# CAR 14:2;O

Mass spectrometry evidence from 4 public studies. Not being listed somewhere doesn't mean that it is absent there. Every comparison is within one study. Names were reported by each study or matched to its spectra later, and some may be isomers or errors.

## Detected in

- blood serum (Homo sapiens): 1 study
- epididymal adipose tissue (Mus musculus): 1 study
- cerebral cortex (Mus musculus): 1 study
- liver (Mus musculus): 1 study
- skeletal muscle (Mus musculus): 1 study
- blood serum (Rattus norvegicus): 1 study

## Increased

- serum of male student race-walking athletes; immediately after race walk vs before race walk: 2.3× (n=19)